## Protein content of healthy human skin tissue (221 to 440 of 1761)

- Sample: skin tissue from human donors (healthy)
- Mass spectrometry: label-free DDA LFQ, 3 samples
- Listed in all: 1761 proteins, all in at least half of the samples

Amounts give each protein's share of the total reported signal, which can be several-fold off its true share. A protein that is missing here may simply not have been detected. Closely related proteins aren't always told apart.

| symbol | description | share (%) | found in |
| --- | --- | --- | --- |
| COL7A1 | Collagen alpha-1(VII) chain | 0.055 | 2/3 |
| OLFML1 | Olfactomedin-like protein 1 | 0.055 | 3/3 |
| IDH2 | Isocitrate dehydrogenase [NADP], mitochondrial | 0.054 | 3/3 |
| AOC3/AOC2 | Amine oxidase [copper-containing] 3 | 0.054 | 3/3 |
| NPM1 | Nucleophosmin | 0.054 | 3/3 |
| AZGP1 | Zinc-alpha-2-glycoprotein | 0.053 | 3/3 |
| GC | Vitamin D-binding protein | 0.052 | 3/3 |
| EIF4A1 | Eukaryotic initiation factor 4A-I | 0.051 | 3/3 |
| IGHG3 | Immunoglobulin heavy constant gamma 3 | 0.051 | 3/3 |
| RPSA | Small ribosomal subunit protein uS2 | 0.051 | 3/3 |
| TALDO1 | Transaldolase | 0.051 | 3/3 |
| FDPS | Farnesyl pyrophosphate synthase | 0.051 | 2/3 |
| UQCRC2 | Cytochrome b-c1 complex subunit 2, mitochondrial | 0.05 | 3/3 |
| CASP14 | Caspase-14 | 0.05 | 2/3 |
| NCL | Nucleolin | 0.05 | 3/3 |
| ANXA4 | Annexin A4 | 0.05 | 3/3 |
| ADH1B/ADH1A/ADH1C/… | All-trans-retinol dehydrogenase [NAD(+)] ADH1B | 0.05 | 3/3 |
| CBR1 | Carbonyl reductase [NADPH] 1 | 0.05 | 3/3 |
| LDHB | L-lactate dehydrogenase B chain | 0.049 | 3/3 |
| HNRNPC/HNRNPCL4/HNRNPCL1/… | Heterogeneous nuclear ribonucleoproteins C1/C2 | 0.049 | 3/3 |
| S100A7 | Protein S100-A7 | 0.048 | 2/3 |
| RACK1 | Small ribosomal subunit protein RACK1 | 0.048 | 3/3 |
| CAND1/CAND2 | Cullin-associated NEDD8-dissociated protein 1 | 0.047 | 3/3 |
| F2 | Prothrombin | 0.047 | 3/3 |
| LMNB1 | Lamin-B1 | 0.047 | 3/3 |
| RTN4 | Reticulon-4 | 0.047 | 3/3 |
| PCBP1 | Poly(rC)-binding protein 1 | 0.046 | 3/3 |
| ACADVL | Very long-chain specific acyl-CoA dehydrogenase, mitochondrial | 0.046 | 3/3 |
| KRT6B | Keratin, type II cytoskeletal 6B | 0.045 | 3/3 |
| GLUD1/GLUD2 | Glutamate dehydrogenase 1, mitochondrial | 0.045 | 3/3 |
| GNAI2/GNAT1/GNAT2/… | Guanine nucleotide-binding protein G(i) subunit alpha-2 | 0.044 | 3/3 |
| TMSB4X | Thymosin beta-4 | 0.044 | 3/3 |
| SERPING1 | Plasma protease C1 inhibitor | 0.044 | 3/3 |
| CCT8 | T-complex protein 1 subunit theta | 0.044 | 3/3 |
| ARHGDIA | Rho GDP-dissociation inhibitor 1 | 0.043 | 3/3 |
| S100A8 | Protein S100-A8 | 0.043 | 3/3 |
| RAN | GTP-binding nuclear protein Ran | 0.043 | 3/3 |
| RPLP0/RPLP0P6 | Large ribosomal subunit protein uL10 | 0.043 | 3/3 |
| SELENBP1 | Methanethiol oxidase | 0.043 | 3/3 |
| MYL1 | Myosin light chain 1/3, skeletal muscle isoform | 0.042 | 3/3 |
| PLS3/PLS1 | Plastin-3 | 0.042 | 3/3 |
| PPIB | Peptidyl-prolyl cis-trans isomerase B | 0.042 | 3/3 |
| HBG1 | Hemoglobin subunit gamma-1 | 0.042 | 3/3 |
| VAT1 | Synaptic vesicle membrane protein VAT-1 homolog | 0.042 | 3/3 |
| PHB1 | Prohibitin 1 | 0.042 | 3/3 |
| RAB1A/RAB15 | Ras-related protein Rab-1A | 0.042 | 3/3 |
| CLU | Clusterin | 0.042 | 3/3 |
| CAPN1 | Calpain-1 catalytic subunit | 0.042 | 3/3 |
| PRKDC | DNA-dependent protein kinase catalytic subunit | 0.042 | 3/3 |
| PPP2R1A/PPP2R1B | Serine/threonine-protein phosphatase 2A 65 kDa regulatory subunit A alpha isoform | 0.041 | 3/3 |
| GNB1 | Guanine nucleotide-binding protein G(I)/G(S)/G(T) subunit beta-1 | 0.041 | 3/3 |
| CTNNA1/CTNNA3 | Catenin alpha-1 | 0.041 | 3/3 |
| CAPZA1 | F-actin-capping protein subunit alpha-1 | 0.041 | 3/3 |
| AMBP | Protein AMBP | 0.041 | 3/3 |
| PARK7 | Parkinson disease protein 7 | 0.039 | 3/3 |
| MACROH2A1 | Core histone macro-H2A.1 | 0.039 | 3/3 |
| AKR1A1 | Aldo-keto reductase family 1 member A1 | 0.039 | 3/3 |
| RPS3A | Small ribosomal subunit protein eS1 | 0.038 | 3/3 |
| CYB5R3 | NADH-cytochrome b5 reductase 3 | 0.038 | 3/3 |
| PDCD6IP | Programmed cell death 6-interacting protein | 0.038 | 3/3 |
| ALDH1A1/ALDH1A3 | Aldehyde dehydrogenase 1A1 | 0.038 | 3/3 |
| EZR | Ezrin | 0.038 | 3/3 |
| NME2/NME2P1 | Nucleoside diphosphate kinase B | 0.038 | 3/3 |
| CSTB | Cystatin-B | 0.037 | 3/3 |
| YWHAQ | 14-3-3 protein theta | 0.037 | 3/3 |
| PRXL2A | Peroxiredoxin-like 2A | 0.037 | 3/3 |
| RPS8 | Small ribosomal subunit protein eS8 | 0.037 | 3/3 |
| VTN | Vitronectin | 0.037 | 3/3 |
| TUFM | Elongation factor Tu, mitochondrial | 0.037 | 3/3 |
| S100A11 | Protein S100-A11 | 0.037 | 3/3 |
| DPYSL3 | Dihydropyrimidinase-related protein 3 | 0.037 | 3/3 |
| PLIN3 | Perilipin-3 | 0.037 | 3/3 |
| H1-0 | Histone H1.0 | 0.037 | 3/3 |
| ATP2A2 | Sarcoplasmic/endoplasmic reticulum calcium ATPase 2 | 0.036 | 3/3 |
| SERPINH1 | Serpin H1 | 0.036 | 3/3 |
| RPS4X/RPS4Y2 | Small ribosomal subunit protein eS4, X isoform | 0.036 | 3/3 |
| HNRNPA3 | Heterogeneous nuclear ribonucleoprotein A3 | 0.036 | 3/3 |
| PDIA6 | Protein disulfide-isomerase A6 | 0.035 | 3/3 |
| LMNB2 | Lamin-B2 | 0.035 | 3/3 |
| APCS | Serum amyloid P-component | 0.035 | 3/3 |
| PHGDH | D-3-phosphoglycerate dehydrogenase | 0.035 | 3/3 |
| LAMC1 | Laminin subunit gamma-1 | 0.035 | 3/3 |
| CS | Citrate synthase, mitochondrial | 0.035 | 3/3 |
| PRDX5 | Peroxiredoxin-5, mitochondrial | 0.035 | 3/3 |
| GPD1/GPD1L | Glycerol-3-phosphate dehydrogenase [NAD(+)], cytoplasmic | 0.035 | 3/3 |
| ACO2 | Aconitate hydratase, mitochondrial | 0.035 | 3/3 |
| CFB | Complement factor B | 0.034 | 3/3 |
| EIF5A/EIF5AL1/EIF5A2 | Eukaryotic translation initiation factor 5A-1 | 0.034 | 3/3 |
| HNRNPH1 | Heterogeneous nuclear ribonucleoprotein H | 0.034 | 3/3 |
| GFPT1 | Glutamine--fructose-6-phosphate aminotransferase [isomerizing] 1 | 0.034 | 3/3 |
| YWHAG | 14-3-3 protein gamma | 0.034 | 3/3 |
| CAPZB | F-actin-capping protein subunit beta | 0.034 | 3/3 |
| ADH5 | Alcohol dehydrogenase class-3 | 0.034 | 3/3 |
| ABI3BP | Target of Nesh-SH3 | 0.034 | 3/3 |
| MYO1C | Unconventional myosin-Ic | 0.033 | 3/3 |
| RPL12 | Large ribosomal subunit protein uL11 | 0.033 | 3/3 |
| GANAB | Neutral alpha-glucosidase AB | 0.033 | 3/3 |
| ALDOC | Fructose-bisphosphate aldolase C | 0.033 | 3/3 |
| HADHB | Trifunctional enzyme subunit beta, mitochondrial | 0.033 | 3/3 |
| UQCRC1 | Cytochrome b-c1 complex subunit 1, mitochondrial | 0.033 | 3/3 |
| CANX | Calnexin | 0.033 | 3/3 |
| CCT3 | T-complex protein 1 subunit gamma | 0.032 | 3/3 |
| COL6A5 | Collagen alpha-5(VI) chain | 0.032 | 3/3 |
| ATP5PB | ATP synthase peripheral stalk subunit b, mitochondrial | 0.031 | 3/3 |
| VDAC1 | Non-selective voltage-gated ion channel VDAC1 | 0.031 | 3/3 |
| RPS12 | Small ribosomal subunit protein eS12 | 0.031 | 3/3 |
| FTH1 | Ferritin heavy chain | 0.031 | 3/3 |
| FABP4/PMP2 | Fatty acid-binding protein, adipocyte | 0.031 | 3/3 |
| VDAC2 | Non-selective voltage-gated ion channel VDAC2 | 0.031 | 3/3 |
| CCT4 | T-complex protein 1 subunit delta | 0.03 | 3/3 |
| SERPINF1 | Pigment epithelium-derived factor | 0.03 | 3/3 |
| FBLN2 | Fibulin-2 | 0.03 | 3/3 |
| SYNCRIP | Heterogeneous nuclear ribonucleoprotein Q | 0.03 | 3/3 |
| PGD | 6-phosphogluconate dehydrogenase, decarboxylating | 0.03 | 3/3 |
| ACO1 | Cytoplasmic aconitate hydratase | 0.03 | 3/3 |
| ACTR3/ACTR3B/ACTR3C | Actin-related protein 3 | 0.03 | 3/3 |
| APMAP | Adipocyte plasma membrane-associated protein | 0.03 | 3/3 |
| MYL2 | Myosin regulatory light chain 2, ventricular/cardiac muscle isoform | 0.03 | 2/3 |
| CKAP4/ZFYVE19 | Cytoskeleton-associated protein 4 | 0.03 | 3/3 |
| OLFML3 | Olfactomedin-like protein 3 | 0.029 | 3/3 |
| RPS2 | Small ribosomal subunit protein uS5 | 0.029 | 3/3 |
| RAP1B/RAP1BL | Ras-related protein Rap-1b | 0.029 | 3/3 |
| FADS2 | Acyl-CoA 6-desaturase | 0.029 | 2/3 |
| SEPTIN7/SEPTIN14 | Septin-7 | 0.029 | 3/3 |
| ANXA7 | Annexin A7 | 0.029 | 3/3 |
| PLIN1 | Perilipin-1 | 0.029 | 3/3 |
| MAP4 | Microtubule-associated protein 4 | 0.029 | 3/3 |
| MT-CO2 | Cytochrome c oxidase subunit 2 | 0.029 | 3/3 |
| CNDP2 | Cytosolic non-specific dipeptidase | 0.028 | 3/3 |
| RPS6 | Small ribosomal subunit protein eS6 | 0.028 | 3/3 |
| CNN1 | Calponin-1 | 0.028 | 3/3 |
| ACAT1 | Acetyl-CoA acetyltransferase, mitochondrial | 0.028 | 3/3 |
| NUMA1 | Nuclear mitotic apparatus protein 1 | 0.028 | 3/3 |
| CYB5A | Cytochrome b5 | 0.028 | 3/3 |
| EEF1G | Elongation factor 1-gamma | 0.028 | 3/3 |
| STIP1 | Stress-induced-phosphoprotein 1 | 0.028 | 3/3 |
| HSPA4 | Heat shock 70 kDa protein 4 | 0.028 | 3/3 |
| ITIH4 | Inter-alpha-trypsin inhibitor heavy chain H4 | 0.028 | 3/3 |
| ACAA2 | 3-ketoacyl-CoA thiolase, mitochondrial | 0.028 | 3/3 |
| ATP5PO | ATP synthase peripheral stalk subunit OSCP, mitochondrial | 0.028 | 3/3 |
| ST13/ST13P5/ST13P4 | Hsc70-interacting protein | 0.028 | 3/3 |
| PSMA6 | Proteasome subunit alpha type-6 | 0.028 | 3/3 |
| FSCN1 | Fascin | 0.028 | 3/3 |
| RPS14 | Small ribosomal subunit protein uS11 | 0.027 | 2/3 |
| GNB2/LZTS2 | Guanine nucleotide-binding protein G(I)/G(S)/G(T) subunit beta-2 | 0.027 | 3/3 |
| ACTR2 | Actin-related protein 2 | 0.027 | 3/3 |
| RPL7 | Large ribosomal subunit protein uL30 | 0.027 | 3/3 |
| CKMT1A | Creatine kinase U-type, mitochondrial | 0.027 | 3/3 |
| ECH1 | Delta(3,5)-Delta(2,4)-dienoyl-CoA isomerase, mitochondrial | 0.027 | 3/3 |
| FMOD | Fibromodulin | 0.027 | 3/3 |
| MYOF | Myoferlin | 0.027 | 3/3 |
| ALOX15B | Polyunsaturated fatty acid lipoxygenase ALOX15B | 0.027 | 2/3 |
| CAPG | Macrophage-capping protein | 0.027 | 3/3 |
| ILF3 | Interleukin enhancer-binding factor 3 | 0.027 | 3/3 |
| MTHFD1 | C-1-tetrahydrofolate synthase, cytoplasmic | 0.026 | 3/3 |
| NECTIN1 | Nectin-1 | 0.026 | 3/3 |
| TYMP | Thymidine phosphorylase | 0.026 | 3/3 |
| RAB6A/RAB6B/RAB39A/… | Ras-related protein Rab-6A | 0.026 | 3/3 |
| SERPINB3 | Serpin B3 | 0.026 | 2/3 |
| DDX17 | Probable ATP-dependent RNA helicase DDX17 | 0.026 | 3/3 |
| RPL10A | Large ribosomal subunit protein uL1 | 0.026 | 3/3 |
| RPN1 | Dolichyl-diphosphooligosaccharide--protein glycosyltransferase subunit 1 | 0.026 | 3/3 |
| LAMB2 | Laminin subunit beta-2 | 0.026 | 3/3 |
| HNRNPL | Heterogeneous nuclear ribonucleoprotein L | 0.026 | 3/3 |
| APOD | Apolipoprotein D | 0.026 | 3/3 |
| KPNB1 | Importin subunit beta-1 | 0.026 | 3/3 |
| SEPTIN2 | Septin-2 | 0.026 | 3/3 |
| PTBP1 | Polypyrimidine tract-binding protein 1 | 0.025 | 3/3 |
| RPS5 | Small ribosomal subunit protein uS7 | 0.025 | 3/3 |
| PKP3 | Plakophilin-3 | 0.025 | 2/3 |
| ACLY | ATP-citrate synthase | 0.025 | 3/3 |
| HLA-A | HLA class I histocompatibility antigen, A alpha chain | 0.025 | 3/3 |
| HNRNPA1/HNRNPA1L2 | Heterogeneous nuclear ribonucleoprotein A1 | 0.025 | 3/3 |
| PDIA4 | Protein disulfide-isomerase A4 | 0.025 | 3/3 |
| PA2G4 | Proliferation-associated protein 2G4 | 0.025 | 3/3 |
| EPHX1 | Epoxide hydrolase 1 | 0.025 | 3/3 |
| CCT6A | T-complex protein 1 subunit zeta | 0.024 | 3/3 |
| ACAT2 | Acetyl-CoA acetyltransferase, cytosolic | 0.024 | 3/3 |
| RPS9 | Small ribosomal subunit protein uS4 | 0.024 | 3/3 |
| IGKV2-30/IGKV2D-28/IGKV2-29/… | Immunoglobulin kappa variable 2-30 | 0.024 | 3/3 |
| STOM | Stomatin | 0.024 | 3/3 |
| P0DOX2 | Immunoglobulin alpha-2 heavy chain | 0.024 | 3/3 |
| LAP3 | Cytosol aminopeptidase | 0.024 | 3/3 |
| MGST1 | Microsomal glutathione S-transferase 1 | 0.024 | 3/3 |
| PFKL | ATP-dependent 6-phosphofructokinase, liver type | 0.024 | 3/3 |
| CAST | Calpastatin | 0.024 | 3/3 |
| BANF1 | Barrier-to-autointegration factor | 0.024 | 3/3 |
| PSMA5 | Proteasome subunit alpha type-5 | 0.024 | 3/3 |
| CCT2 | T-complex protein 1 subunit beta | 0.024 | 3/3 |
| CORO1A | Coronin-1A | 0.024 | 3/3 |
| TPPP3 | Tubulin polymerization-promoting protein family member 3 | 0.024 | 3/3 |
| PGM1 | Phosphoglucomutase-1 | 0.024 | 3/3 |
| RAB7A | Ras-related protein Rab-7a | 0.024 | 3/3 |
| HNRNPD | Heterogeneous nuclear ribonucleoprotein D0 | 0.024 | 3/3 |
| AHCY | Adenosylhomocysteinase | 0.024 | 3/3 |
| DHX9 | ATP-dependent RNA helicase A | 0.023 | 3/3 |
| RPS18 | Small ribosomal subunit protein uS13 | 0.023 | 3/3 |
| MYL3 | Myosin light chain 3 | 0.023 | 2/3 |
| APOC3 | Apolipoprotein C-III | 0.023 | 3/3 |
| RPL23A | Large ribosomal subunit protein uL23 | 0.023 | 3/3 |
| RPL7A | Large ribosomal subunit protein eL8 | 0.023 | 3/3 |
| S100A14 | Protein S100-A14 | 0.023 | 2/3 |
| SH3BGRL | Adapter SH3BGRL | 0.023 | 3/3 |
| ATP5PD | ATP synthase peripheral stalk subunit d, mitochondrial | 0.023 | 3/3 |
| ITGB1 | Integrin beta-1 | 0.023 | 3/3 |
| ALDH3A2 | Aldehyde dehydrogenase family 3 member A2 | 0.023 | 3/3 |
| ALDH3A1/ALDH3B2/ALDH3B1 | Aldehyde dehydrogenase, dimeric NADP-preferring | 0.023 | 2/3 |
| CD9 | CD9 antigen | 0.023 | 3/3 |
| RAB11FIP1 | Rab11 family-interacting protein 1 | 0.023 | 3/3 |
| H1-5 | Histone H1.5 | 0.023 | 3/3 |
| SND1 | Staphylococcal nuclease domain-containing protein 1 | 0.023 | 3/3 |
| TUBA1C | Tubulin alpha-1C chain | 0.023 | 3/3 |
| A1BG | Alpha-1B-glycoprotein | 0.023 | 3/3 |
| FBLN1 | Fibulin-1 | 0.022 | 3/3 |
| PRKCSH | Glucosidase 2 subunit beta | 0.022 | 3/3 |
| RPL5 | Large ribosomal subunit protein uL18 | 0.022 | 3/3 |
| RHOA/RHOB | Transforming protein RhoA | 0.022 | 3/3 |
| AP1B1 | AP-1 complex subunit beta-1 | 0.022 | 3/3 |
| ARPC4 | Actin-related protein 2/3 complex subunit 4 | 0.022 | 3/3 |
| UGP2 | UTP--glucose-1-phosphate uridylyltransferase | 0.022 | 3/3 |